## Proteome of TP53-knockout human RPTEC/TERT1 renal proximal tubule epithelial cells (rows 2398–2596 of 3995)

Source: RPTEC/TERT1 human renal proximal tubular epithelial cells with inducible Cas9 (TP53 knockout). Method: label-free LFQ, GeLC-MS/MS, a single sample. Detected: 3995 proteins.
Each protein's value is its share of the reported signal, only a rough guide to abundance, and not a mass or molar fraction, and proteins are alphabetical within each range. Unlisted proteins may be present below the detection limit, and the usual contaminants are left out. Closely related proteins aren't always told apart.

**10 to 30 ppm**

| gene | protein |
| --- | --- |
| AARS2 | Alanine--tRNA ligase, mitochondrial |
| ABHD11 | sn-1-specific diacylglycerol lipase ABHD11 |
| ABLIM3 | Actin-binding LIM protein 3 |
| ALDH4A1 | Delta-1-pyrroline-5-carboxylate dehydrogenase, mitochondrial |
| AP1S1 | AP-1 complex subunit sigma-1A |
| AP1S2 | AP-1 complex subunit sigma-2 |
| APPL2 | DCC-interacting protein 13-beta |
| ARHGAP5 | Rho GTPase-activating protein 5 |
| ARL2 | ADP-ribosylation factor-like protein 2 |
| ASAH1 | Acid ceramidase |
| AXL | Tyrosine-protein kinase receptor UFO |
| BACC1 | BPTF-associated chromatin complex component 1 |
| BCAS2 | Pre-mRNA-splicing factor SPF27 |
| BLM | RecQ-like DNA helicase BLM |
| BMS1 | Ribosome biogenesis protein BMS1 homolog |
| CC2D1B | Coiled-coil and C2 domain-containing protein 1B |
| CCDC93 | Coiled-coil domain-containing protein 93 |
| CD276 | CD276 antigen |
| CD99 | CD99 antigen |
| CDC73 | Parafibromin |
| CDCA8 | Borealin |
| CDKAL1 | Threonylcarbamoyladenosine tRNA methylthiotransferase |
| CERS2 | Ceramide synthase 2 |
| CGGBP1 | CGG triplet repeat-binding protein 1 |
| CHMP4A | Charged multivesicular body protein 4a |
| CHMP5 | Charged multivesicular body protein 5 |
| CLPP | ATP-dependent Clp protease proteolytic subunit, mitochondrial |
| CMSS1 | Protein CMSS1 |
| CNOT2 | CCR4-NOT transcription complex subunit 2 |
| COASY | Bifunctional coenzyme A synthase |
| COMMD9 | COMM domain-containing protein 9 |
| CRNKL1 | Crooked neck-like protein 1 |
| CTNNBL1 | Beta-catenin-like protein 1 |
| DARS2 | Aspartate--tRNA ligase, mitochondrial |
| DCK | Deoxycytidine kinase |
| DDX10 | Probable ATP-dependent RNA helicase DDX10 |
| DHCR7 | 7-dehydrocholesterol reductase |
| DHFR/DHFR2 | Dihydrofolate reductase |
| DHX16 | Pre-mRNA-splicing factor ATP-dependent RNA helicase DHX16 |
| DHX29 | ATP-dependent RNA helicase DHX29 |
| DNAJB6/DNAJB3/DNAJB8/… | DnaJ homolog subfamily B member 6 |
| DPY30 | Protein dpy-30 homolog |
| DRG2 | Developmentally-regulated GTP-binding protein 2 |
| EGLN1/EGLN3 | Egl nine homolog 1 |
| EIF2B1 | Translation initiation factor eIF2B subunit alpha |
| EMC1 | ER membrane protein complex subunit 1 |
| EMC7 | Endoplasmic reticulum membrane protein complex subunit 7 |
| EP300 | Histone acetyltransferase p300 |
| EPN1/EPN3 | Epsin-1 |
| EXOC3 | Exocyst complex component 3 |
| FABP3/PMP2 | Fatty acid-binding protein, heart |
| FANCI | Fanconi anemia group I protein |
| FMNL2 | Formin-like protein 2 |
| FSTL1 | Follistatin-related protein 1 |
| GAR1 | H/ACA ribonucleoprotein complex subunit 1 |
| GBA1 | Lysosomal acid glucosylceramidase |
| GBP2/GBP5 | Guanylate-binding protein 2 |
| GEMIN5 | Gem-associated protein 5 |
| GLIPR1 | Glioma pathogenesis-related protein 1 |
| GNL1 | Guanine nucleotide-binding protein-like 1 |
| GOLGA2 | Golgin subfamily A member 2 |
| GOLM1 | Golgi membrane protein 1 |
| GTF2B | Transcription initiation factor IIB |
| GTF3C4 | General transcription factor 3C polypeptide 4 |
| H1-10 | Histone H1.10 |
| HMGA2 | High mobility group protein HMGI-C |
| HNMT | Histamine N-methyltransferase |
| HOOK1 | Protein Hook homolog 1 |
| ILVBL | 2-hydroxyacyl-CoA lyase 2 |
| INCENP | Inner centromere protein |
| ISOC1 | Isochorismatase domain-containing protein 1 |
| ISYNA1 | Inositol-3-phosphate synthase 1 |
| JUN | Transcription factor Jun |
| KIAA1143 | Uncharacterized protein KIAA1143 |
| KIRREL1 | Kin of IRRE-like protein 1 |
| LRRC8A | Volume-regulated anion channel subunit LRRC8A |
| LUC7L3 | Luc7-like protein 3 |
| MALT1 | Mucosa-associated lymphoid tissue lymphoma translocation protein 1 |
| MAP1LC3B/MAP1LC3B2/MAP1LC3A | Microtubule-associated protein 1 light chain 3 beta |
| MAPKAPK3 | MAP kinase-activated protein kinase 3 |
| MBNL1/MBNL3 | Muscleblind-like protein 1 |
| MCU | Calcium uniporter protein, mitochondrial |
| METTL26 | Methyltransferase-like 26 |
| MFAP1 | Microfibrillar-associated protein 1 |
| MFF | Mitochondrial fission factor |
| MICAL1 | [F-actin]-monooxygenase MICAL1 |
| MMUT | Methylmalonyl-CoA mutase, mitochondrial |
| MRPL48 | Large ribosomal subunit protein mL48 |
| MRPS35 | Small ribosomal subunit protein mS35 |
| MRPS9 | Small ribosomal subunit protein uS9m |
| MT2A/MT1M/MT1X/… | Metallothionein-2 |
| MYD88 | Myeloid differentiation primary response protein MyD88 |
| NAV1 | Neuron navigator 1 |
| NBN | Nibrin |
| NDUFB6 | NADH dehydrogenase [ubiquinone] 1 beta subcomplex subunit 6 |
| NELFB | Negative elongation factor B |
| NELFE | Negative elongation factor E |
| NIPSNAP1 | Protein NipSnap homolog 1 |
| NMI | N-myc-interactor |
| NOC2L | Nucleolar complex protein 2 homolog |
| NOP16 | Nucleolar protein 16 |
| NRAS | GTPase NRas |
| NRK | Nik-related protein kinase |
| NRP1 | Neuropilin-1 |
| NUBP1/ADGB | Cytosolic Fe-S cluster assembly factor NUBP1 |
| NUDT9 | ADP-ribose pyrophosphatase, mitochondrial |
| NUP188 | Nucleoporin NUP188 |
| NXN | Nucleoredoxin |
| OCRL | Inositol polyphosphate 5-phosphatase OCRL |
| OSBPL3 | Oxysterol-binding protein-related protein 3 |
| OTUD4 | OTU domain-containing protein 4 |
| OXA1L | Mitochondrial inner membrane protein OXA1L |
| P3H3 | Prolyl 3-hydroxylase 3 |
| PAPOLA/PAPOLB | Poly(A) polymerase alpha |
| PAX8 | Paired box protein Pax-8 |
| PCYT1A/PCYT1B | Choline-phosphate cytidylyltransferase A |
| PGP | Glycerol-3-phosphate phosphatase |
| PHF6 | PHD finger protein 6 |
| PIK3C3 | Phosphatidylinositol 3-kinase catalytic subunit type 3 |
| PKN1 | Serine/threonine-protein kinase N1 |
| PLAU | Urokinase-type plasminogen activator |
| PLGRKT | Plasminogen receptor (KT) |
| PLS1 | Plastin-1 |
| PM20D2 | Xaa-Arg dipeptidase |
| PNO1 | RNA-binding protein PNO1 |
| POGLUT3 | Protein O-glucosyltransferase 3 |
| POLD2 | DNA polymerase delta subunit 2 |
| POLR2C | DNA-directed RNA polymerase II subunit RPB3 |
| POLR2I | DNA-directed RNA polymerase II subunit RPB9 |
| PPCS | Phosphopantothenate--cysteine ligase |
| PPIL4 | Peptidyl-prolyl cis-trans isomerase-like 4 |
| PPL | Periplakin |
| PPP2R5E/PPP2R5B | Serine/threonine-protein phosphatase 2A 56 kDa regulatory subunit epsilon isoform |
| PPP3CA/PPP3CB | Protein phosphatase 3 catalytic subunit alpha |
| PQBP1 | Polyglutamine-binding protein 1 |
| PRAF2 | PRA1 family protein 2 |
| PRKACA | cAMP-dependent protein kinase catalytic subunit alpha |
| PRKAG1/PRKAG2 | 5'-AMP-activated protein kinase subunit gamma-1 |
| PSMF1 | Proteasome inhibitor PI31 subunit |
| PTCD3 | Small ribosomal subunit protein mS39 |
| QRICH1 | Transcriptional regulator QRICH1 |
| RAB1A | Ras-related protein Rab-1A |
| RABGAP1 | Rab GTPase-activating protein 1 |
| RAMAC | RNA guanine-N7 methyltransferase activating subunit |
| RAP1A | Ras-related protein Rap-1A |
| RBM26 | RNA-binding protein 26 |
| RBM28 | RNA-binding protein 28 |
| RHOT2 | Mitochondrial Rho GTPase 2 |
| RNASEH2B | Ribonuclease H2 subunit B |
| RNF181 | E3 ubiquitin-protein ligase RNF181 |
| RPAP3 | RNA polymerase II-associated protein 3 |
| RRP1 | Ribosomal RNA processing protein 1 homolog A |
| RSF1 | Remodeling and spacing factor 1 |
| SARG | Specifically androgen-regulated gene protein |
| SARS2 | Serine--tRNA ligase, mitochondrial |
| SCRIB/LRRC1 | Protein scribble homolog |
| SCYL2 | SCY1-like protein 2 |
| SDAD1 | Protein SDA1 homolog |
| SDF2 | Stromal cell-derived factor 2 |
| SEMA7A | Semaphorin-7A |
| SERPINB8 | Serpin B8 |
| SF3B4 | Splicing factor 3B subunit 4 |
| SH2D4A | SH2 domain-containing protein 4A |
| SH3BP4 | SH3 domain-binding protein 4 |
| SKIC2 | Superkiller complex protein 2 |
| SLC29A1 | Equilibrative nucleoside transporter 1 |
| SLMAP | Sarcolemmal membrane-associated protein |
| SLTM | SAFB-like transcription modulator |
| SMARCA2 | SWI/SNF-related matrix-associated actin-dependent regulator of chromatin subfamily A member 2 |
| SNAP23 | Synaptosomal-associated protein 23 |
| SP1 | Transcription factor Sp1 |
| SPCS3 | Signal peptidase complex subunit 3 |
| SRGAP2/SRGAP2B/SRGAP2C | SLIT-ROBO Rho GTPase-activating protein 2 |
| SUGP2 | SURP and G-patch domain-containing protein 2 |
| TAP1 | Antigen peptide transporter 1 |
| TBC1D9B/TBC1D9 | TBC1 domain family member 9B |
| TELO2 | Telomere length regulation protein TEL2 homolog |
| TEP1 | Telomerase protein component 1 |
| THOC1 | THO complex subunit 1 |
| THUMPD3 | tRNA (guanine(6)-N(2))-methyltransferase THUMP3 |
| TIMM8A | Mitochondrial import inner membrane translocase subunit Tim8 A |
| TMA16 | Translation machinery-associated protein 16 |
| TMEM214 | Transmembrane protein 214 |
| TMSB4X | Thymosin beta-4 |
| TTC9C | Tetratricopeptide repeat protein 9C |
| TUBB2B | Tubulin beta-2B chain |
| UBE2T | Ubiquitin-conjugating enzyme E2 T |
| UBE3A | Ubiquitin-protein ligase E3A |
| UBL5 | Ubiquitin-like protein 5 |
| UBQLN2 | Ubiquilin-2 |
| UQCRQ | Cytochrome b-c1 complex subunit 8 |
| USP15 | Ubiquitin carboxyl-terminal hydrolase 15 |
| UTP18 | U3 small nucleolar RNA-associated protein 18 homolog |
| VPS35L | VPS35 endosomal protein-sorting factor-like |
| WASF2 | Actin-binding protein WASF2 |
| WTAP | Pre-mRNA-splicing regulator WTAP |
| XRCC1 | DNA repair protein XRCC1 |
| ZMPSTE24 | CAAX prenyl protease 1 homolog |
| ZRANB2 | Zinc finger Ran-binding domain-containing protein 2 |